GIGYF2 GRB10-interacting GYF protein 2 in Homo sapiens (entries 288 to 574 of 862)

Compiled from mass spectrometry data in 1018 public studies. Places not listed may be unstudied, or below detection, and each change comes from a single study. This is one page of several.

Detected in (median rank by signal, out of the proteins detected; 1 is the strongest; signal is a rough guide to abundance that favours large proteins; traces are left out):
  organotypic epidermis | #2100 of 6700 (1 study)
  T47D cells | #1900 of 5600 (5 studies, 840 to 3400)
  dermal fibroblasts | #2000 of 5700 (8 studies, middle half 1500 to 2100)
  HL-60 cells | #1900 of 5500 (4 studies, 1000 to 3700)
  CA1 region of hippocampus | #1900 of 5300 (1 study)
  ARPE-19 cells | #2100 of 6600 (2 studies, 1400 to 2800)
  SH-SY5Y cells | #2200 of 7300 (14 studies, middle half 1400 to 2400)
  WPMY-1 cells | #1400 of 3100 (1 study)
  HPNE cells | #1800 of 4900 (1 study)
  H1792 cells | #1400 of 2900 (1 study)
  regulatory T cells | #1400 of 3100 (1 study)
  DKFZ-BT66 cells | #2000 of 5700 (1 study)
  melanoma | #2200 of 7400 (2 studies, 1700 to 2800)
  SK-N-BE(2) cells (Homo sapiens with Human alphaherpesvirus 3) | #2000 of 5600 (1 study)
  MOLM-13 cells | #1800 of 4800 (4 studies, 1200 to 2700)
  breast | #2000 of 5900 (3 studies, 1700 to 5000)
  skin fibroblasts | #1700 of 4300 (8 studies, middle half 1600 to 2600)
  HT-29 cells | #2300 of 7500 (5 studies, 410 to 2800)
  lung endothelial cells | #2400 of 8500 (1 study)
  LNCaP cells | #2100 of 6100 (6 studies, 1700 to 2800)
  AML cells | #2100 of 6000 (3 studies, 1800 to 3500)
  VCaP cells | #2100 of 6300 (2 studies, 1900 to 2300)
  MO3.13 cells | #1100 of 1700 (1 study)
  kidney endothelial cells | #2500 of 8500 (1 study)
  dental pulp stem cells | #1800 of 4400 (1 study)
  pluripotent stem cells | #2000 of 5600 (1 study)
  brain microvascular endothelial cells | #1900 of 4900 (5 studies, 780 to 2000)
  iPSC-derived cortical neurons | #1800 of 4600 (1 study)
  OKF6/TERT1 cells | #1700 of 4100 (1 study)
  bladder cancer cell lines | #1900 of 4900 (1 study)
  esophagus | #2100 of 5800 (3 studies, 2000 to 2700)
  HepAD38 cells | #1800 of 4400 (1 study)
  HepG2 cells | #2100 of 6000 (20 studies, middle half 1800 to 2500)
  THP-1 cells (Homo sapiens with Semliki Forest virus) | #1900 of 4900 (1 study)
  Merkel cell carcinoma xenograft tumor (Homo sapiens with Mus musculus) | #2800 of 11000 (1 study)
  fibroblasts | #2200 of 6800 (5 studies, 840 to 2900)
  T24 cells | #2200 of 6400 (2 studies, 2000 to 2400)
  Panc 10.05 cells | #2000 of 5500 (1 study)
  prostate cancer organoids | #2300 of 7100 (1 study)
  H460 cells | #1900 of 4800 (2 studies, 1700 to 2100)
  liver sinusoidal endothelial cells | #2300 of 6800 (1 study)
  SU-DIPGXIII cells | #1400 of 2600 (1 study)
  glioma stem cells | #2500 of 8500 (2 studies, 1500 to 3500)
  keratinocytes | #1800 of 4100 (6 studies, 1400 to 2000)
  Hs 766T cells | #1300 of 2100 (1 study)
  dermal lymphatic endothelial cells | #1900 of 4600 (1 study)
  NCI-H1975 cells | #2000 of 5500 (2 studies, 1600 to 2500)
  umbilical vein endothelial cells | #2100 of 5600 (4 studies, 1400 to 3000)
  mammary epithelial and breast cancer cell lines | #1800 of 4300 (1 study)
  MelJuSo cells | #2000 of 5000 (2 studies, 1600 to 2300)
  BT40 cells | #1900 of 4600 (1 study)
  synovial fibroblasts | #1800 of 4100 (2 studies, 1400 to 2100)
  Ewing sarcoma xenograft tumors (Homo sapiens with Mus musculus) | #2100 of 5600 (1 study)
  HGEK-16 gingival keratinocytes (Homo sapiens with Aggregatibacter aphrophilus) | #1600 of 3300 (1 study)
  LM3 cells | #2000 of 5300 (1 study)
  THP-1 macrophages | #1900 of 4900 (7 studies, 1200 to 3400)
  iPSC-derived myoblasts | #2100 of 5700 (1 study)
  H4 cells | #2000 of 5100 (1 study)
  HFFF-TERT fibroblasts (Homo sapiens with human cytomegalovirus) | #2100 of 5800 (1 study)
  451Lu cells | #1800 of 4000 (1 study)
  retinal pigment epithelium | #2400 of 7100 (1 study)
  Ishikawa cells | #2100 of 5400 (2 studies, 1700 to 2500)
  tumor pericytes | #2100 of 5600 (1 study)
  low-density neutrophils | #1600 of 3200 (1 study)
  head and neck squamous cell carcinoma tumor | #2700 of 9200 (1 study)
  MEG-01 cells | #2400 of 7300 (2 studies, 1800 to 3000)
  liver endothelial cells | #2600 of 8400 (1 study)
  low-grade serous ovarian carcinoma cell lines | #2100 of 5500 (1 study)
  SQ20B cells | #1600 of 3200 (1 study)
  kidney cortex | #2200 of 6200 (1 study)
  induced neurons | #2200 of 5900 (5 studies, 1700 to 2400)
  CD34+ hematopoietic stem/progenitor cells | #2400 of 7000 (1 study)
  neurons | #2200 of 5800 (1 study)
  Huh1 cells | #2200 of 5900 (2 studies, 1200 to 3200)
  T cells | #1900 of 4400 (5 studies, 1300 to 2400)
  A375 cells | #2200 of 5900 (12 studies, middle half 1600 to 2400)
  bone marrow mesenchymal progenitor cells | #1700 of 3500 (1 study)
  BT-474 cells | #2200 of 5800 (4 studies, 830 to 3300)
  Caki-2 cells | #1600 of 3300 (1 study)
  HUVEC | #2300 of 6500 (5 studies, 1600 to 2500)
  Caki-1 cells | #1500 of 2800 (2 studies, 1300 to 1700)
  HGEK-16 gingival keratinocytes (Homo sapiens with Aggregatibacter actinomycetemcomitans) | #1700 of 3300 (1 study)
  medulloblastoma | #2500 of 7700 (2 studies, 2500 to 2600)
  SW48 cells | #1700 of 3400 (1 study)
  mammary xenograft tumor (Homo sapiens with Mus musculus) | #2600 of 8100 (1 study)
  MDA-MB-231 cells | #2000 of 5000 (28 studies, middle half 1400 to 2700)
  THP-1 cells (Homo sapiens with Mycobacterium marinum) | #1600 of 3100 (1 study)
  blood outgrowth endothelial cells | #2700 of 8300 (1 study)
  podocytes | #1400 of 2400 (1 study)
  OECM-1 cells | #2400 of 6700 (1 study)
  MUTZ-3 cells | #1900 of 4200 (1 study)
  medulloblastoma tumor | #2700 of 8300 (1 study)
  coronary artery smooth muscle cells | #1800 of 3700 (2 studies, 1300 to 2300)
  cortical organoids | #2100 of 4900 (3 studies, 1700 to 3500)
  Calu-3 cells (Homo sapiens with Severe acute respiratory syndrome coronavirus 2) | #2500 of 7400 (4 studies, 1300 to 2600)
  NCI-H23 cells | #2300 of 6100 (2 studies, 2200 to 2400)
  hESC-derived organoids | #2500 of 7200 (1 study)
  pleura | #2200 of 5500 (1 study)
  CD4+ T cells | #2600 of 7700 (2 studies, 2400 to 2800)
  iPSC-derived endothelial cells | #2400 of 6700 (1 study)
  pancreatic islets | #2000 of 4700 (3 studies, 1400 to 2800)
  midbrain organoids | #2300 of 6300 (1 study)
  Kasumi-1 cells | #2000 of 4500 (3 studies, 1800 to 2500)
  SK-N-BE(2) cells | #2400 of 6600 (2 studies, 1900 to 2900)
  imBMEP-A cells | #1800 of 3500 (1 study)
  cardiac endothelial cells | #2700 of 8400 (1 study)
  exocrine pancreas | #2300 of 5800 (2 studies, 2200 to 2400)
  double-positive cells | #2300 of 5800 (1 study)
  ACHN cells | #1800 of 3400 (1 study)
  lung | #2100 of 4700 (5 studies, 1300 to 3000)
  astrocytes | #1900 of 4000 (3 studies, 1600 to 2600)
  iPSC-derived cardiac cells | #2500 of 6800 (1 study)
  hepatic stellate cells | #2400 of 6400 (1 study)
  JSQ-3 cells | #1700 of 3300 (1 study)
  meibomian gland carcinoma cells | #1900 of 3800 (1 study)
  TT cells | #2700 of 8100 (1 study)
  A431/CCKBR cells | #1800 of 3500 (1 study)
  perirhinal cortex | #2100 of 4900 (1 study)
  A549 cells (Homo sapiens with Severe acute respiratory syndrome coronavirus 2) | #2000 of 4100 (4 studies, 1700 to 2100)
  HFF-1 cells | #2100 of 4700 (4 studies, 1600 to 2600)
  OE33 cells | #2100 of 4600 (2 studies, 1900 to 2300)
  ME-1 cells | #2300 of 5800 (1 study)
  monocytes | #1900 of 3900 (1 study)
  myoblasts (Homo sapiens with Zika virus) | #1800 of 3300 (1 study)
  IMR-90 cells | #2700 of 7500 (1 study)
  myoblasts | #1800 of 3400 (1 study)
  RMG-1 cells | #1600 of 2500 (1 study)
  lung tumor | #2300 of 5700 (4 studies, 2200 to 4300)
  Expi293F cells | #1800 of 3400 (1 study)
  PC-3 and PC-3M cells | #1600 of 2600 (1 study)
  PL45 cells | #1600 of 2500 (1 study)
  Burkitt lymphoma tumor | #2200 of 4900 (1 study)
  bone marrow mesenchymal stromal cells | #2200 of 4800 (2 studies, 1900 to 2400)
  H1975 cells | #1700 of 3000 (1 study)
  Huh7 xenograft tumor (Homo sapiens with Mus musculus) | #2100 of 4400 (1 study)
  LPS141 cells | #2500 of 6600 (1 study)
  Calu-3 cells | #2700 of 7400 (2 studies, 2600 to 2800)
  white matter | #2600 of 6900 (1 study)
  HSMM-C3 cells | #2000 of 4100 (1 study)
  SK-BR-3 cells | #2400 of 5700 (2 studies, 1000 to 3700)
  coronary artery endothelial cells | #2200 of 4800 (2 studies, 1700 to 2700)
  RPMI-8226 cells | #2500 of 6200 (2 studies, 1800 to 3100)
  neural stem cell spheroids | #1600 of 2600 (1 study)
  pancreatic tumor | #2900 of 8200 (2 studies, 2400 to 3300)
  peripheral blood leukemia cells | #2400 of 5600 (3 studies, 2300 to 2800)
  ovarian tumor | #2700 of 7300 (3 studies, 1800 to 3000)
  CD8+ CAR-T cells | #2500 of 6400 (1 study)
  synovial membrane | #2600 of 7000 (1 study)
  2-cell embryo | #2500 of 6100 (1 study)
  SW1710 cells | #1600 of 2500 (1 study)
  MKN45 cells | #1600 of 2400 (1 study)
  olfactory neuroepithelial cells | #1700 of 2900 (1 study)
  THP-1 macrophages (Homo sapiens with Vaccinia virus) | #2700 of 7200 (1 study)
  786-O cells | #1500 of 2200 (1 study)
  cardiac organoids | #2600 of 6600 (1 study)
  H441 cells | #2800 of 7700 (2 studies, 2400 to 3300)
  germinal vesicle oocytes | #2500 of 6000 (1 study)
  RCC4 cells | #2500 of 6300 (1 study)
  NCI-H838 cells | #1800 of 3100 (1 study)
  CHLA-266 cells | #1700 of 2700 (1 study)
  JHOC-5 cells | #2700 of 6900 (2 studies, 2600 to 2700)
  RD cells (Homo sapiens with Enterovirus A71) | #1600 of 2600 (1 study)
  EA.hy926 cells | #2900 of 7900 (2 studies, 2400 to 3300)
  IMR-32 cells | #1800 of 3200 (1 study)
  iPSC-derived cardiomyocyte differentiation culture | #2100 of 4400 (1 study)
  peripheral blood AML blasts | #2400 of 5500 (1 study)
  kidney tubules | #2300 of 5000 (1 study)
  exocrine pancreas parenchyma | #2500 of 5900 (1 study)
  heart left ventricle | #2700 of 6800 (2 studies, 2200 to 3100)
  H1944 cells | #1700 of 2700 (1 study)
  HMy2.C1R cells | #2900 of 7700 (1 study)
  HD-MB03 cells | #2100 of 4300 (2 studies, 1500 to 2800)
  pheochromocytoma cells | #2000 of 3600 (1 study)
  HK-2 cells (Homo sapiens with Severe acute respiratory syndrome coronavirus 2) | #2200 of 4300 (1 study)
  right atrium | #2400 of 5200 (1 study)
  kidney | #2200 of 4500 (3 studies, 1300 to 2500)
  granulosa cells | #2400 of 5200 (2 studies, 1800 to 2900)
  astrocytes (Homo sapiens with Human immunodeficiency virus 1 with Severe acute respiratory syndrome coronavirus 2) | #2500 of 5600 (1 study)
  OCI-AML2 cells | #2400 of 5200 (2 studies, 1900 to 2900)
  COR-L24 cells | #3100 of 8500 (1 study)
  astrocytes (Homo sapiens with Severe acute respiratory syndrome coronavirus 2) | #2500 of 5600 (1 study)
  ACH-3P cells | #1700 of 2600 (1 study)
  Caco-2 cells (Homo sapiens with Severe acute respiratory syndrome coronavirus 2) | #2400 of 5100 (4 studies, 1700 to 2700)
  UM-UC-3 cells | #2200 of 4100 (2 studies, 1400 to 2900)
  SK-MEL-2 cells | #2700 of 6600 (1 study)
  nasal epithelium ALI culture | #2200 of 4300 (1 study)
  WaGa cells (Homo sapiens with Merkel cell polyomavirus) | #2200 of 4200 (1 study)
  colorectal tumor | #2400 of 5100 (4 studies, 460 to 2700)
  AMO-1 cells | #2100 of 3900 (2 studies, 1800 to 2500)
  SK-N-BE(2)-C cells | #2300 of 4700 (1 study)
  DU145 cells | #2600 of 6200 (2 studies, 2000 to 3300)
  SiHa cells (Homo sapiens with Human papillomavirus type 16) | #2100 of 3900 (1 study)
  NBL-S cells | #2100 of 3900 (1 study)
  WI-38 cells | #1700 of 2500 (1 study)
  SUP-T1 cells | #1900 of 3100 (1 study)
  HPAF-II cells | #2400 of 4900 (1 study)
  nasal epithelium ALI culture (Homo sapiens with Severe acute respiratory syndrome coronavirus 2) | #2200 of 4300 (1 study)
  brainstem organoids | #1900 of 3000 (1 study)
  telencephalic organoids | #2600 of 5900 (1 study)
  monocyte-derived macrophages | #2600 of 5700 (6 studies, 2200 to 3300)
  skin | #2400 of 5000 (4 studies, 1900 to 2800)
  CCRF-CEM cells | #2000 of 3600 (1 study)
  pancreatic cancer cells | #2700 of 6300 (3 studies, 1900 to 2800)
  DLD-1 cells | #2200 of 4200 (8 studies, middle half 1800 to 2300)
  cerebral organoids | #2600 of 5700 (8 studies, middle half 2100 to 3000)
  P12-ICHIKAWA cells | #2000 of 3300 (1 study)
  AML blasts | #2600 of 5800 (2 studies, 2500 to 2700)
  articular chondrocytes | #2900 of 7200 (1 study)
  entorhinal cortex | #2400 of 4800 (1 study)
  colon goblet cells | #2800 of 6800 (1 study)
  LOUCY cells | #2100 of 3600 (1 study)
  pancreatic stroma | #2500 of 5300 (1 study)
  prostate cancer cells | #2900 of 7100 (3 studies, 1100 to 4300)
  MOLT-16 cells | #2000 of 3400 (1 study)
  peripheral blood mononuclear cells | #2700 of 6100 (4 studies, 1600 to 3900)
  pancreas | #2800 of 6200 (3 studies, 2000 to 3100)
  macrophages | #2200 of 3900 (1 study)
  HPB-ALL cells | #2000 of 3200 (1 study)
  A673 cells | #2700 of 5900 (2 studies, 1300 to 4200)
  kidney tubulointerstitium | #2900 of 6800 (1 study)
  MKL-1 cells (Homo sapiens with Merkel cell polyomavirus) | #2200 of 3900 (1 study)
  A375R cells | #2700 of 5600 (1 study)
  92-1 cells | #1900 of 2900 (1 study)
  Caco-2 cells | #2500 of 4900 (6 studies, 210 to 3500)
  iPSC-derived macrophages | #2600 of 5300 (3 studies, 2000 to 3000)
  iPSC-derived neurons | #3000 of 6900 (5 studies, 1600 to 4600)
  intrahepatic cholangiocarcinoma cell lines | #1800 of 2700 (1 study)
  hippocampus | #2500 of 5000 (2 studies, 1900 to 3200)
  NCI-H1650 cells | #2100 of 3300 (1 study)
  ovarian carcinoma | #2400 of 4400 (1 study)
  ABC-1 cells | #2100 of 3300 (1 study)
  intestinal organoid monolayers (Homo sapiens with microbial community) | #2900 of 6300 (1 study)
  adipocytes | #2200 of 3700 (2 studies, 1900 to 2500)
  CD34+ bone marrow cells | #2300 of 4100 (1 study)
  choroid plexus organoids | #2900 of 6300 (1 study)
  ECRF24 cells | #2100 of 3300 (1 study)
  mature monocyte-derived dendritic cells | #2200 of 3800 (1 study)
  NLF cells | #2200 of 3600 (1 study)
  NCI-H2030 cells | #2700 of 5600 (2 studies, 2500 to 2900)
  NCI-H660 cells | #3500 of 9500 (1 study)
  PEER cells | #2100 of 3400 (1 study)
  KGN cells | #2300 of 4100 (3 studies, 2000 to 3100)
  CaOV3 cells | #2600 of 5000 (1 study)
  endometrium | #2300 of 4000 (1 study)
  colon mucosa | #2100 of 3300 (3 studies, 690 to 3200)
  skin tumor | #2900 of 6500 (1 study)
  NCI-H292 cells | #2800 of 6000 (1 study)
  RERF-LC-KJ cells | #2100 of 3300 (1 study)
  KURAMOCHI cells | #2600 of 5100 (1 study)
  BxPC-3 cells | #2100 of 3400 (2 studies, 2100 to 2200)
  IGROV1 cells | #2700 of 5200 (1 study)
  platelets | #2200 of 3500 (2 studies, 2000 to 2400)
  Capan-2 cells | #2600 of 4900 (1 study)
  OMM2.5 cells | #2200 of 3400 (1 study)
  cervical squamous cell carcinoma cells | #3000 of 6300 (1 study)
  stem cell-derived islets | #2600 of 4700 (1 study)
  NIH:OVCAR-3 cells | #2600 of 4900 (1 study)
  SeAx cells | #2200 of 3500 (1 study)
  iPSC-derived microglia | #3100 of 6700 (2 studies, 1600 to 4600)
  monocyte-derived mature dendritic cells | #2400 of 3900 (1 study)
  adipose-derived stem cells | #2100 of 3100 (1 study)
  ALL-SIL cells | #2200 of 3300 (1 study)
  KARPAS-45 cells | #2200 of 3400 (1 study)
  hepatocytes | #2700 of 5100 (1 study)
  kidney organoids | #2300 of 3500 (1 study)
  transplanted colon organoids | #2600 of 4700 (1 study)
  SW1463 cells | #3600 of 8600 (1 study)
  PeTa cells | #2300 of 3700 (1 study)
  oral squamous cell carcinoma | #2600 of 4600 (1 study)
  microglia | #3300 of 7200 (1 study)
  QH cells | #2300 of 3500 (1 study)
  peripheral blood leukocytes | #2500 of 4100 (1 study)
  pluripotent stem cell-derived neurons | #2500 of 4100 (1 study)
  SCC-25 cells | #2200 of 3300 (1 study)
  HSB-2 cells | #2300 of 3300 (1 study)
  SK-N-SH cells | #2300 of 3300 (1 study)
  liver metastasis | #3300 of 7000 (1 study)
  SK-N-SH cells (Homo sapiens with West Nile virus) | #2200 of 3200 (1 study)
  iPSC-derived cardiomyocytes | #3100 of 6300 (4 studies, 1800 to 3300)
  activated CD4+ T cells | #2300 of 3400 (1 study)
  HMEC-1 cells | #2300 of 3300 (1 study)
  CD4+CCR6+ T cells | #2800 of 5000 (1 study)
  monocyte-derived mature dendritic cells (Homo sapiens with Human alphaherpesvirus 2) | #2500 of 3900 (1 study)
  differentiated neural progenitor cells | #3100 of 5900 (1 study)
  mature monocyte-derived dendritic cells (Homo sapiens with human herpesvirus 2) | #2500 of 3800 (1 study)
  frontal cortex | #2600 of 4100 (1 study)
  brain | #3100 of 5700 (2 studies, 2900 to 3200)